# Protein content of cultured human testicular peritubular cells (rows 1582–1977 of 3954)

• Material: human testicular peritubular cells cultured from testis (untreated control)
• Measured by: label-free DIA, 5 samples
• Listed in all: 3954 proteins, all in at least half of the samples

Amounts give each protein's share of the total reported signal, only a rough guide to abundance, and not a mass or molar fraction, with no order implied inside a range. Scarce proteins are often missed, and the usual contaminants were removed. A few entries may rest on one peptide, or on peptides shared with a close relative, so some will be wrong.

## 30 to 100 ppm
{"symbol": "ABCF2", "description": "ATP-binding cassette sub-family F member 2"}
{"symbol": "ABHD12", "description": "Lysophosphatidylserine lipase ABHD12"}
{"symbol": "ABRAXAS2", "description": "BRISC complex subunit Abraxas 2"}
{"symbol": "ACAA1", "description": "3-ketoacyl-CoA thiolase, peroxisomal"}
{"symbol": "ACAD9", "description": "Complex I assembly factor ACAD9, mitochondrial"}
{"symbol": "ACBD3", "description": "Golgi resident protein GCP60"}
{"symbol": "ACIN1", "description": "Apoptotic chromatin condensation inducer in the nucleus"}
{"symbol": "ACOT13", "description": "Acyl-coenzyme A thioesterase 13"}
{"symbol": "ACP1", "description": "Low molecular weight phosphotyrosine protein phosphatase"}
{"symbol": "ACTL6A", "description": "Actin-like protein 6A"}
{"symbol": "ADAR", "description": "Double-stranded RNA-specific adenosine deaminase"}
{"symbol": "ADK", "description": "Adenosine kinase"}
{"symbol": "AFG3L2", "description": "Mitochondrial inner membrane m-AAA protease component AFG3L2"}
{"symbol": "AGA", "description": "N(4)-(beta-N-acetylglucosaminyl)-L-asparaginase"}
{"symbol": "AGFG1", "description": "Arf-GAP domain and FG repeat-containing protein 1"}
{"symbol": "AGPS", "description": "Alkyldihydroxyacetonephosphate synthase, peroxisomal"}
{"symbol": "AGTRAP", "description": "Type-1 angiotensin II receptor-associated protein"}
{"symbol": "AHCYL1/AHCYL2", "description": "S-adenosylhomocysteine hydrolase-like protein 1"}
{"symbol": "AHNAK2", "description": "Protein AHNAK2"}
{"symbol": "AIMP2", "description": "Aminoacyl tRNA synthase complex-interacting multifunctional protein 2"}
{"symbol": "AKR1E2", "description": "1,5-anhydro-D-fructose reductase"}
{"symbol": "ALCAM", "description": "CD166 antigen"}
{"symbol": "ALG1", "description": "Chitobiosyldiphosphodolichol beta-mannosyltransferase"}
{"symbol": "ALG2", "description": "Alpha-1,3/1,6-mannosyltransferase ALG2"}
{"symbol": "ALYREF", "description": "THO complex subunit 4"}
{"symbol": "ANP32E", "description": "Acidic leucine-rich nuclear phosphoprotein 32 family member E"}
{"symbol": "AP1G1", "description": "AP-1 complex subunit gamma-1"}
{"symbol": "AP2A2", "description": "AP-2 complex subunit alpha-2"}
{"symbol": "AP3D1", "description": "AP-3 complex subunit delta-1"}
{"symbol": "API5", "description": "Apoptosis inhibitor 5"}
{"symbol": "APOO", "description": "MICOS complex subunit MIC26"}
{"symbol": "APP", "description": "Amyloid-beta precursor protein"}
{"symbol": "ARFGAP2", "description": "ADP-ribosylation factor GTPase-activating protein 2"}
{"symbol": "ARHGAP17", "description": "Rho GTPase-activating protein 17"}
{"symbol": "ARHGAP18", "description": "Rho GTPase-activating protein 18"}
{"symbol": "ARHGEF1", "description": "Rho guanine nucleotide exchange factor 1"}
{"symbol": "ARHGEF7", "description": "Rho guanine nucleotide exchange factor 7"}
{"symbol": "ARMC10", "description": "Armadillo repeat-containing protein 10"}
{"symbol": "ARMC9", "description": "LisH domain-containing protein ARMC9"}
{"symbol": "ASH1L", "description": "Histone-lysine N-methyltransferase ASH1L"}
{"symbol": "ATP13A1", "description": "Endoplasmic reticulum transmembrane helix translocase"}
{"symbol": "ATP2B3", "description": "Plasma membrane calcium-transporting ATPase 3"}
{"symbol": "ATP5IF1", "description": "ATPase inhibitor, mitochondrial"}
{"symbol": "ATP5MK", "description": "ATP synthase F(0) complex subunit k, mitochondrial"}
{"symbol": "ATP6AP1", "description": "V-type proton ATPase subunit S1"}
{"symbol": "BAG3", "description": "BAG family molecular chaperone regulator 3"}
{"symbol": "BCAT1", "description": "Branched-chain-amino-acid aminotransferase, cytosolic"}
{"symbol": "BGN", "description": "Biglycan"}
{"symbol": "BLMH", "description": "Bleomycin hydrolase"}
{"symbol": "BTF3", "description": "Transcription factor BTF3"}
{"symbol": "C11orf54", "description": "Ester hydrolase C11orf54"}
{"symbol": "C12orf57", "description": "Protein C10"}
{"symbol": "CACNA2D1", "description": "Voltage-dependent calcium channel subunit alpha-2/delta-1"}
{"symbol": "CBFB", "description": "Core-binding factor subunit beta"}
{"symbol": "CBS", "description": "Cystathionine beta-synthase"}
{"symbol": "CBX3", "description": "Chromobox protein homolog 3"}
{"symbol": "CBX5", "description": "Chromobox protein homolog 5"}
{"symbol": "CCDC80", "description": "Coiled-coil domain-containing protein 80"}
{"symbol": "CD248", "description": "Endosialin"}
{"symbol": "CDC42EP1", "description": "Cdc42 effector protein 1"}
{"symbol": "CDC5L", "description": "Cell division cycle 5-like protein"}
{"symbol": "CDH2", "description": "Cadherin-2"}
{"symbol": "CELF2", "description": "CUGBP Elav-like family member 2"}
{"symbol": "CEMIP", "description": "Cell migration-inducing and hyaluronan-binding protein"}
{"symbol": "CEPT1", "description": "Choline/ethanolaminephosphotransferase 1"}
{"symbol": "CHID1", "description": "Chitinase domain-containing protein 1"}
{"symbol": "CHMP5", "description": "Charged multivesicular body protein 5"}
{"symbol": "CHP1", "description": "Calcineurin B homologous protein 1"}
{"symbol": "CIAPIN1", "description": "Anamorsin"}
{"symbol": "CIRBP", "description": "Cold-inducible RNA-binding protein"}
{"symbol": "CLINT1", "description": "Clathrin interactor 1"}
{"symbol": "CMAS", "description": "N-acylneuraminate cytidylyltransferase"}
{"symbol": "CNBP", "description": "CCHC-type zinc finger nucleic acid binding protein"}
{"symbol": "CNPY3", "description": "Protein canopy homolog 3"}
{"symbol": "CNRIP1", "description": "CB1 cannabinoid receptor-interacting protein 1"}
{"symbol": "COG5", "description": "Conserved oligomeric Golgi complex subunit 5"}
{"symbol": "COL12A1", "description": "Collagen alpha-1(XII) chain"}
{"symbol": "COL14A1", "description": "Collagen alpha-1(XIV) chain"}
{"symbol": "COL16A1", "description": "Collagen alpha-1(XVI) chain"}
{"symbol": "COL2A1", "description": "Collagen alpha-1(II) chain"}
{"symbol": "COL5A1", "description": "Collagen alpha-1(V) chain"}
{"symbol": "COL5A2", "description": "Collagen alpha-2(V) chain"}
{"symbol": "COPS2", "description": "COP9 signalosome complex subunit 2"}
{"symbol": "COPS8", "description": "COP9 signalosome complex subunit 8"}
{"symbol": "COX20", "description": "Cytochrome c oxidase assembly protein COX20, mitochondrial"}
{"symbol": "CPNE3", "description": "Copine-3"}
{"symbol": "CPSF7", "description": "Cleavage and polyadenylation specificity factor subunit 7"}
{"symbol": "CRK", "description": "Adapter molecule crk"}
{"symbol": "CSNK2B", "description": "Casein kinase II subunit beta"}
{"symbol": "CSTF2T/CSTF2", "description": "Cleavage stimulation factor subunit 2 tau variant"}
{"symbol": "CTSZ", "description": "Cathepsin Z"}
{"symbol": "CYB5A", "description": "Cytochrome b5"}
{"symbol": "CYRIB", "description": "CYFIP-related Rac1 interactor B"}
{"symbol": "CZIB", "description": "CXXC motif containing zinc binding protein"}
{"symbol": "DAGLB", "description": "Diacylglycerol lipase-beta"}
{"symbol": "DAP3", "description": "Small ribosomal subunit protein mS29"}
{"symbol": "DCLK1", "description": "Serine/threonine-protein kinase DCLK1"}
{"symbol": "DCPS", "description": "m7GpppX diphosphatase"}
{"symbol": "DCTN5", "description": "Dynactin subunit 5"}
{"symbol": "DDR2", "description": "Discoidin domain-containing receptor 2"}
{"symbol": "DDX19B/DDX19A", "description": "ATP-dependent RNA helicase DDX19B"}
{"symbol": "DDX21", "description": "Nucleolar RNA helicase 2"}
{"symbol": "DDX23", "description": "Probable ATP-dependent RNA helicase DDX23"}
{"symbol": "DDX46", "description": "Probable ATP-dependent RNA helicase DDX46"}
{"symbol": "DDX49", "description": "Probable ATP-dependent RNA helicase DDX49"}
{"symbol": "DDX5", "description": "Probable ATP-dependent RNA helicase DDX5"}
{"symbol": "DDX6", "description": "Probable ATP-dependent RNA helicase DDX6"}
{"symbol": "DEK", "description": "Protein DEK"}
{"symbol": "DENR", "description": "Density-regulated protein"}
{"symbol": "DERL1", "description": "Derlin-1"}
{"symbol": "DHRS4/DHRS4L1", "description": "Dehydrogenase/reductase SDR family member 4"}
{"symbol": "DIABLO", "description": "Diablo IAP-binding mitochondrial protein"}
{"symbol": "DKC1", "description": "H/ACA ribonucleoprotein complex subunit DKC1"}
{"symbol": "DNAJC5", "description": "DnaJ homolog subfamily C member 5"}
{"symbol": "DNAJC8", "description": "DnaJ homolog subfamily C member 8"}
{"symbol": "DNPEP", "description": "Aspartyl aminopeptidase"}
{"symbol": "DPP7", "description": "Dipeptidyl peptidase 2"}
{"symbol": "DR1", "description": "Protein Dr1"}
{"symbol": "DRG2", "description": "Developmentally-regulated GTP-binding protein 2"}
{"symbol": "DUT", "description": "Deoxyuridine 5'-triphosphate nucleotidohydrolase, mitochondrial"}
{"symbol": "EBNA1BP2", "description": "Probable rRNA-processing protein EBP2"}
{"symbol": "ECE1", "description": "Endothelin-converting enzyme 1"}
{"symbol": "ECI1", "description": "Enoyl-CoA delta isomerase 1, mitochondrial"}
{"symbol": "EFTUD2", "description": "116 kDa U5 small nuclear ribonucleoprotein component"}
{"symbol": "EGFR", "description": "Epidermal growth factor receptor"}
{"symbol": "EIF1AX", "description": "Eukaryotic translation initiation factor 1A, X-chromosomal"}
{"symbol": "EIF1AY/EIF1AX", "description": "Eukaryotic translation initiation factor 1A, Y-chromosomal"}
{"symbol": "ENAH", "description": "Protein enabled homolog"}
{"symbol": "ENO2", "description": "Gamma-enolase"}
{"symbol": "ERMP1", "description": "Endoplasmic reticulum metallopeptidase 1"}
{"symbol": "ETFDH", "description": "Electron transfer flavoprotein-ubiquinone oxidoreductase, mitochondrial"}
{"symbol": "FAF1", "description": "FAS-associated factor 1"}
{"symbol": "FAH", "description": "Fumarylacetoacetase"}
{"symbol": "FAHD1", "description": "Oxaloacetate tautomerase FAHD1, mitochondrial"}
{"symbol": "FAM114A2", "description": "Protein FAM114A2"}
{"symbol": "FAM98B", "description": "Protein FAM98B"}
{"symbol": "FARSA", "description": "Phenylalanine--tRNA ligase alpha subunit"}
{"symbol": "FBLIM1", "description": "Filamin-binding LIM protein 1"}
{"symbol": "FEN1", "description": "Flap endonuclease 1"}
{"symbol": "FHL3", "description": "Four and a half LIM domains protein 3"}
{"symbol": "FIP1L1", "description": "Pre-mRNA 3'-end-processing factor FIP1"}
{"symbol": "FKBP8", "description": "Peptidyl-prolyl cis-trans isomerase FKBP8"}
{"symbol": "FLII", "description": "Protein flightless-1 homolog"}
{"symbol": "FTSJ3", "description": "pre-rRNA 2'-O-ribose RNA methyltransferase FTSJ3"}
{"symbol": "GALM", "description": "Galactose mutarotase"}
{"symbol": "GBP1", "description": "Guanylate-binding protein 1"}
{"symbol": "GCLM", "description": "Glutamate--cysteine ligase regulatory subunit"}
{"symbol": "GLRX3", "description": "Glutaredoxin-3"}
{"symbol": "GMPS", "description": "GMP synthase [glutamine-hydrolyzing]"}
{"symbol": "GNAQ", "description": "Guanine nucleotide-binding protein G(q) subunit alpha"}
{"symbol": "GOPC", "description": "Golgi-associated PDZ and coiled-coil motif-containing protein"}
{"symbol": "GORASP2", "description": "Golgi reassembly-stacking protein 2"}
{"symbol": "GRPEL1", "description": "GrpE protein homolog 1, mitochondrial"}
{"symbol": "GRSF1", "description": "G-rich sequence factor 1"}
{"symbol": "GSDMD", "description": "Gasdermin-D"}
{"symbol": "GYS1", "description": "Glycogen [starch] synthase, muscle"}
{"symbol": "H1-10", "description": "Histone H1.10"}
{"symbol": "HAGH", "description": "Hydroxyacylglutathione hydrolase, mitochondrial"}
{"symbol": "HERC4", "description": "Probable E3 ubiquitin-protein ligase HERC4"}
{"symbol": "HIBCH", "description": "3-hydroxyisobutyryl-CoA hydrolase, mitochondrial"}
{"symbol": "HK2", "description": "Hexokinase-2"}
{"symbol": "HMGA2", "description": "High mobility group protein HMGI-C"}
{"symbol": "HPRT1", "description": "Hypoxanthine-guanine phosphoribosyltransferase"}
{"symbol": "HS1BP3", "description": "HCLS1-binding protein 3"}
{"symbol": "HSP90AB2P", "description": "Putative heat shock protein HSP 90-beta 2"}
{"symbol": "ICAM1", "description": "Intercellular adhesion molecule 1"}
{"symbol": "IDE", "description": "Insulin-degrading enzyme"}
{"symbol": "IDH3G", "description": "Isocitrate dehydrogenase [NAD] subunit gamma, mitochondrial"}
{"symbol": "IDI1", "description": "Isopentenyl-diphosphate Delta-isomerase 1"}
{"symbol": "IFI35", "description": "Interferon-induced 35 kDa protein"}
{"symbol": "IGFBP4", "description": "Insulin-like growth factor-binding protein 4"}
{"symbol": "IGSF3", "description": "Immunoglobulin superfamily member 3"}
{"symbol": "IKBKB", "description": "Inhibitor of nuclear factor kappa-B kinase subunit beta"}
{"symbol": "IRF2BP2", "description": "Interferon regulatory factor 2-binding protein 2"}
{"symbol": "ISCU", "description": "Iron-sulfur cluster assembly enzyme ISCU"}
{"symbol": "ISLR", "description": "Immunoglobulin superfamily containing leucine-rich repeat protein"}
{"symbol": "IST1", "description": "IST1 homolog"}
{"symbol": "ITGA11", "description": "Integrin alpha-11"}
{"symbol": "ITPA", "description": "Inosine triphosphate pyrophosphatase"}
{"symbol": "ITPR3", "description": "Inositol 1,4,5-trisphosphate-gated calcium channel ITPR3"}
{"symbol": "JPT1", "description": "Jupiter microtubule associated homolog 1"}
{"symbol": "JPT2", "description": "Jupiter microtubule associated homolog 2"}
{"symbol": "JUP/CTNNB1", "description": "Junction plakoglobin"}
{"symbol": "KPNA6", "description": "Importin subunit alpha-7"}
{"symbol": "L3HYPDH", "description": "Trans-3-hydroxy-L-proline dehydratase"}
{"symbol": "LAMC1", "description": "Laminin subunit gamma-1"}
{"symbol": "LIPA", "description": "Lysosomal acid lipase/cholesteryl ester hydrolase"}
{"symbol": "LOX", "description": "Protein-lysine 6-oxidase"}
{"symbol": "LRRC47", "description": "Leucine-rich repeat-containing protein 47"}
{"symbol": "LRRFIP2", "description": "Leucine-rich repeat flightless-interacting protein 2"}
{"symbol": "LSM6", "description": "U6 snRNA-associated Sm-like protein LSm6"}
{"symbol": "LUM", "description": "Lumican"}
{"symbol": "M6PR", "description": "Cation-dependent mannose-6-phosphate receptor"}
{"symbol": "MACF1", "description": "Microtubule-actin cross-linking factor 1, isoforms 1/2/3/4/5"}
{"symbol": "MAGI2/YAP1/MAGI1", "description": "Membrane-associated guanylate kinase, WW and PDZ domain-containing protein 2"}
{"symbol": "MAN2A1", "description": "Alpha-mannosidase 2"}
{"symbol": "MAP1S", "description": "Microtubule-associated protein 1S"}
{"symbol": "MAP3K3", "description": "Mitogen-activated protein kinase kinase kinase 3"}
{"symbol": "MAPRE3", "description": "Microtubule-associated protein RP/EB family member 3"}
{"symbol": "METAP1", "description": "Methionine aminopeptidase 1"}
{"symbol": "MGP", "description": "Matrix Gla protein"}
{"symbol": "MOB4", "description": "MOB-like protein phocein"}
{"symbol": "MPRIP", "description": "Myosin phosphatase Rho-interacting protein"}
{"symbol": "MPST", "description": "3-mercaptopyruvate sulfurtransferase"}
{"symbol": "MRPL27", "description": "Large ribosomal subunit protein bL27m"}
{"symbol": "MRPL37", "description": "Large ribosomal subunit protein mL37"}
{"symbol": "MRPL40", "description": "Large ribosomal subunit protein mL40"}
{"symbol": "MRPL50", "description": "Large ribosomal subunit protein mL50"}
{"symbol": "MRTO4", "description": "mRNA turnover protein 4 homolog"}
{"symbol": "MTA2", "description": "Metastasis-associated protein MTA2"}
{"symbol": "MYCBP", "description": "c-Myc-binding protein"}
{"symbol": "MYLK", "description": "Myosin light chain kinase, smooth muscle"}
{"symbol": "MYO18B", "description": "Unconventional myosin-XVIIIb"}
{"symbol": "NAA15", "description": "N-alpha-acetyltransferase 15, NatA auxiliary subunit"}
{"symbol": "NAGA", "description": "Alpha-N-acetylgalactosaminidase"}
{"symbol": "NAPG", "description": "Gamma-soluble NSF attachment protein"}
{"symbol": "NASP", "description": "Nuclear autoantigenic sperm protein"}
{"symbol": "NAXE", "description": "NAD(P)H-hydrate epimerase"}
{"symbol": "NCEH1", "description": "Neutral cholesterol ester hydrolase 1"}
{"symbol": "NCKAP1", "description": "Nck-associated protein 1"}
{"symbol": "NDUFAF2", "description": "NADH dehydrogenase [ubiquinone] 1 alpha subcomplex assembly factor 2"}
{"symbol": "NDUFB3", "description": "NADH dehydrogenase [ubiquinone] 1 beta subcomplex subunit 3"}
{"symbol": "NDUFB4", "description": "NADH dehydrogenase [ubiquinone] 1 beta subcomplex subunit 4"}
{"symbol": "NDUFB6", "description": "NADH dehydrogenase [ubiquinone] 1 beta subcomplex subunit 6"}
{"symbol": "NDUFS3", "description": "NADH dehydrogenase [ubiquinone] iron-sulfur protein 3, mitochondrial"}
{"symbol": "NECAP2", "description": "Adaptin ear-binding coat-associated protein 2"}
{"symbol": "NEDD8", "description": "Ubiquitin-like protein NEDD8"}
{"symbol": "NEK7", "description": "Serine/threonine-protein kinase Nek7"}
{"symbol": "NHP2", "description": "H/ACA ribonucleoprotein complex subunit 2"}
{"symbol": "NIBAN1", "description": "Protein Niban 1"}
{"symbol": "NMT1", "description": "Glycylpeptide N-tetradecanoyltransferase 1"}
{"symbol": "NOLC1", "description": "Nucleolar and coiled-body phosphoprotein 1"}
{"symbol": "NPLOC4", "description": "Nuclear protein localization protein 4 homolog"}
{"symbol": "NQO2", "description": "Ribosyldihydronicotinamide dehydrogenase [quinone]"}
{"symbol": "NUCKS1", "description": "Nuclear ubiquitous casein and cyclin-dependent kinase substrate 1"}
{"symbol": "NUDCD1", "description": "NudC domain-containing protein 1"}
{"symbol": "NUMBL/NUMB", "description": "Numb-like protein"}
{"symbol": "NUP62", "description": "Nuclear pore glycoprotein p62"}
{"symbol": "NUP98", "description": "Nuclear pore complex protein Nup98-Nup96"}
{"symbol": "NXN", "description": "Nucleoredoxin"}
{"symbol": "OCC1", "description": "Overexpressed in colon carcinoma 1 protein"}
{"symbol": "OPA1", "description": "Dynamin-like GTPase OPA1, mitochondrial"}
{"symbol": "OSBP", "description": "Oxysterol-binding protein 1"}
{"symbol": "PABPC1L2A/PABPC4", "description": "Polyadenylate-binding protein 1-like 2"}
{"symbol": "PAMR1", "description": "Inactive serine protease PAMR1"}
{"symbol": "PARP1", "description": "Poly [ADP-ribose] polymerase 1"}
{"symbol": "PBDC1", "description": "Protein PBDC1"}
{"symbol": "PCYT1A", "description": "Choline-phosphate cytidylyltransferase A"}
{"symbol": "PCYT2", "description": "Ethanolamine-phosphate cytidylyltransferase"}
{"symbol": "PDCD10", "description": "Programmed cell death protein 10"}
{"symbol": "PDCD5", "description": "Programmed cell death protein 5"}
{"symbol": "PDCD6", "description": "Programmed cell death protein 6"}
{"symbol": "PDGFRA", "description": "Platelet-derived growth factor receptor alpha"}
{"symbol": "PEF1", "description": "Peflin"}
{"symbol": "PELO", "description": "Protein pelota homolog"}
{"symbol": "PEX14", "description": "Peroxisomal membrane protein PEX14"}
{"symbol": "PFDN5", "description": "Prefoldin subunit 5"}
{"symbol": "PGM2", "description": "Phosphopentomutase"}
{"symbol": "PHF5A", "description": "PHD finger-like domain-containing protein 5A"}
{"symbol": "PI4K2A", "description": "Phosphatidylinositol 4-kinase type 2-alpha"}
{"symbol": "PLEKHM2", "description": "Pleckstrin homology domain-containing family M member 2"}
{"symbol": "PLEKHO2", "description": "Pleckstrin homology domain-containing family O member 2"}
{"symbol": "PLXNB2", "description": "Plexin-B2"}
{"symbol": "PMM2", "description": "Phosphomannomutase 2"}
{"symbol": "PMPCA", "description": "Mitochondrial-processing peptidase subunit alpha"}
{"symbol": "PMPCB", "description": "Mitochondrial-processing peptidase subunit beta"}
{"symbol": "PNPO", "description": "Pyridoxine-5'-phosphate oxidase"}
{"symbol": "POGLUT2", "description": "Protein O-glucosyltransferase 2"}
{"symbol": "POLR2C", "description": "DNA-directed RNA polymerase II subunit RPB3"}
{"symbol": "PPIE", "description": "Peptidyl-prolyl cis-trans isomerase E"}
{"symbol": "PPM1A", "description": "Protein phosphatase 1A"}
{"symbol": "PPME1", "description": "Protein phosphatase methylesterase 1"}
{"symbol": "PREP", "description": "Prolyl endopeptidase"}
{"symbol": "PRKG1", "description": "cGMP-dependent protein kinase 1"}
{"symbol": "PRKRA", "description": "Interferon-inducible double-stranded RNA-dependent protein kinase activator A"}
{"symbol": "PRMT5", "description": "Protein arginine N-methyltransferase 5"}
{"symbol": "PRPF40A", "description": "Pre-mRNA-processing factor 40 homolog A"}
{"symbol": "PRPF6", "description": "Pre-mRNA-processing factor 6"}
{"symbol": "PRRC1", "description": "Protein PRRC1"}
{"symbol": "PRRC2C", "description": "Protein PRRC2C"}
{"symbol": "PSMB10", "description": "Proteasome subunit beta type-10"}
{"symbol": "PSMD5", "description": "26S proteasome non-ATPase regulatory subunit 5"}
{"symbol": "PTK7", "description": "Inactive tyrosine-protein kinase 7"}
{"symbol": "PTPN11", "description": "Tyrosine-protein phosphatase non-receptor type 11"}
{"symbol": "PTPN23", "description": "Tyrosine-protein phosphatase non-receptor type 23"}
{"symbol": "PURA", "description": "Transcriptional activator protein Pur-alpha"}
{"symbol": "PURB", "description": "Transcriptional regulator protein Pur-beta"}
{"symbol": "PXN", "description": "Paxillin"}
{"symbol": "PYCR2", "description": "Pyrroline-5-carboxylate reductase 2"}
{"symbol": "QDPR", "description": "Dihydropteridine reductase"}
{"symbol": "RAB23", "description": "Ras-related protein Rab-23"}
{"symbol": "RAB35", "description": "Ras-related protein Rab-35"}
{"symbol": "RAB8A/RAB8B", "description": "Ras-related protein Rab-8A"}
{"symbol": "RAVER1", "description": "Ribonucleoprotein PTB-binding 1"}
{"symbol": "RBM17", "description": "Splicing factor 45"}
{"symbol": "RBM25", "description": "RNA-binding protein 25"}
{"symbol": "RBM4/RBM4B", "description": "RNA-binding protein 4"}
{"symbol": "RBMS1", "description": "RNA-binding motif, single-stranded-interacting protein 1"}
{"symbol": "RCC2", "description": "Protein RCC2"}
{"symbol": "RDH11", "description": "Retinol dehydrogenase 11"}
{"symbol": "RDH14", "description": "Retinol dehydrogenase 14"}
{"symbol": "RECK", "description": "Reversion-inducing cysteine-rich protein with Kazal motifs"}
{"symbol": "RER1", "description": "Protein RER1"}
{"symbol": "RETSAT", "description": "All-trans-retinol 13,14-reductase"}
{"symbol": "RGS7", "description": "Regulator of G-protein signaling 7"}
{"symbol": "RMDN1", "description": "Regulator of microtubule dynamics protein 1"}
{"symbol": "RNF13", "description": "E3 ubiquitin-protein ligase RNF13"}
{"symbol": "RO60", "description": "RNA-binding protein RO60"}
{"symbol": "RPL22L1", "description": "Ribosomal protein eL22-like"}
{"symbol": "RRAGB/RRAGA", "description": "Ras-related GTP-binding protein B"}
{"symbol": "RRAGD/RRAGC", "description": "Ras-related GTP-binding protein D"}
{"symbol": "RRM2B", "description": "Ribonucleoside-diphosphate reductase subunit M2 B"}
{"symbol": "S100A4", "description": "Protein S100-A4"}
{"symbol": "SACM1L", "description": "Phosphatidylinositol-3-phosphatase SAC1"}
{"symbol": "SAMM50", "description": "Sorting and assembly machinery component 50 homolog"}
{"symbol": "SCAMP3", "description": "Secretory carrier-associated membrane protein 3"}
{"symbol": "SCO1", "description": "Protein SCO1 homolog, mitochondrial"}
{"symbol": "SCRIB", "description": "Protein scribble homolog"}
{"symbol": "SDSL", "description": "Serine dehydratase-like"}
{"symbol": "SEC16A", "description": "Protein transport protein Sec16A"}
{"symbol": "SELENBP1", "description": "Methanethiol oxidase"}
{"symbol": "SELENOF", "description": "Selenoprotein F"}
{"symbol": "SELENOM", "description": "Selenoprotein M"}
{"symbol": "SERPINB1", "description": "Leukocyte elastase inhibitor"}
{"symbol": "SETD7", "description": "Histone-lysine N-methyltransferase SETD7"}
{"symbol": "SF3B4", "description": "Splicing factor 3B subunit 4"}
{"symbol": "SH3D19", "description": "SH3 domain-containing protein 19"}
{"symbol": "SH3PXD2B", "description": "SH3 and PX domain-containing protein 2B"}
{"symbol": "SKI", "description": "Ski oncogene"}
{"symbol": "SKIC8", "description": "Superkiller complex protein 8"}
{"symbol": "SLC12A2", "description": "Solute carrier family 12 member 2"}
{"symbol": "SLC14A1", "description": "Urea transporter 1"}
{"symbol": "SLC25A11", "description": "Mitochondrial 2-oxoglutarate/malate carrier protein"}
{"symbol": "SLC30A1", "description": "Proton-coupled zinc antiporter SLC30A1"}
{"symbol": "SLK", "description": "STE20-like serine/threonine-protein kinase"}
{"symbol": "SMARCC2", "description": "SWI/SNF complex subunit SMARCC2"}
{"symbol": "SNRNP40", "description": "U5 small nuclear ribonucleoprotein 40 kDa protein"}
{"symbol": "SNRPC", "description": "U1 small nuclear ribonucleoprotein C"}
{"symbol": "SON", "description": "Protein SON"}
{"symbol": "SPART", "description": "Spartin"}
{"symbol": "SPATS2L", "description": "SPATS2-like protein"}
{"symbol": "SPCS1", "description": "Signal peptidase complex subunit 1"}
{"symbol": "SPCS2", "description": "Signal peptidase complex subunit 2"}
{"symbol": "SPTLC1", "description": "Serine palmitoyltransferase 1"}
{"symbol": "SRPRA", "description": "Signal recognition particle receptor subunit alpha"}
{"symbol": "SRSF10", "description": "Serine/arginine-rich splicing factor 10"}
{"symbol": "STAM2", "description": "Signal transducing adapter molecule 2"}
{"symbol": "STARD3NL", "description": "STARD3 N-terminal-like protein"}
{"symbol": "STIM1", "description": "Stromal interaction molecule 1"}
{"symbol": "STING1", "description": "Stimulator of interferon genes protein"}
{"symbol": "STK24", "description": "Serine/threonine-protein kinase 24"}
{"symbol": "STK39", "description": "STE20/SPS1-related proline-alanine-rich protein kinase"}
{"symbol": "STX4", "description": "Syntaxin-4"}
{"symbol": "STX8", "description": "Syntaxin-8"}
{"symbol": "SUPT16H", "description": "FACT complex subunit SPT16"}
{"symbol": "SURF6", "description": "Surfeit locus protein 6"}
{"symbol": "TAPBP", "description": "Tapasin"}
{"symbol": "TFAM", "description": "Transcription factor A, mitochondrial"}
{"symbol": "TGFBI", "description": "Transforming growth factor-beta-induced protein ig-h3"}
{"symbol": "TIMM10", "description": "Mitochondrial import inner membrane translocase subunit Tim10"}
{"symbol": "TIMM13", "description": "Mitochondrial import inner membrane translocase subunit Tim13"}
{"symbol": "TIMM8A", "description": "Mitochondrial import inner membrane translocase subunit Tim8 A"}
{"symbol": "TJP1", "description": "Tight junction protein 1"}
{"symbol": "TM9SF4", "description": "Transmembrane 9 superfamily member 4"}
{"symbol": "TMED3", "description": "Transmembrane emp24 domain-containing protein 3"}
{"symbol": "TMEM11", "description": "Transmembrane protein 11, mitochondrial"}
{"symbol": "TMEM165", "description": "Putative divalent cation/proton antiporter TMEM165"}
{"symbol": "TMEM167A", "description": "Protein kish-A"}
{"symbol": "TMEM192", "description": "Transmembrane protein 192"}
{"symbol": "TMEM33", "description": "Transmembrane protein 33"}
{"symbol": "TMTC3", "description": "Protein O-mannosyl-transferase TMTC3"}
{"symbol": "TOP1", "description": "DNA topoisomerase 1"}
{"symbol": "TP53I3", "description": "Quinone oxidoreductase PIG3"}
{"symbol": "TPBG", "description": "Trophoblast glycoprotein"}
{"symbol": "TPMT", "description": "Thiopurine S-methyltransferase"}
{"symbol": "TSFM", "description": "Elongation factor Ts, mitochondrial"}
{"symbol": "TSG101", "description": "Tumor susceptibility gene 101 protein"}
{"symbol": "TSPAN8", "description": "Tetraspanin-8"}
{"symbol": "TXNRD2", "description": "Thioredoxin reductase 2, mitochondrial"}
{"symbol": "UBA2", "description": "SUMO-activating enzyme subunit 2"}
{"symbol": "UFD1", "description": "Ubiquitin recognition factor in ER-associated degradation protein 1"}
{"symbol": "UROD", "description": "Uroporphyrinogen decarboxylase"}
{"symbol": "USP9Y/USP9X", "description": "Ubiquitin carboxyl-terminal hydrolase 9Y"}
{"symbol": "VAMP7", "description": "Vesicle-associated membrane protein 7"}
{"symbol": "VTI1B", "description": "Vesicle transport through interaction with t-SNAREs homolog 1B"}
{"symbol": "WASHC4", "description": "WASH complex subunit 4"}
{"symbol": "WBP2", "description": "WW domain-binding protein 2"}
{"symbol": "WDR18", "description": "WD repeat-containing protein 18"}
{"symbol": "WDR77", "description": "Methylosome protein WDR77"}
{"symbol": "WTIP", "description": "Wilms tumor protein 1-interacting protein"}
{"symbol": "XRCC1", "description": "DNA repair protein XRCC1"}
{"symbol": "YLPM1", "description": "YLP motif-containing protein 1"}
{"symbol": "ZMPSTE24", "description": "CAAX prenyl protease 1 homolog"}
{"symbol": "ZNF207", "description": "BUB3-interacting and GLEBS motif-containing protein ZNF207"}
{"symbol": "ZNF326", "description": "DBIRD complex subunit ZNF326"}
{"symbol": "ZPR1", "description": "Zinc finger protein ZPR1"}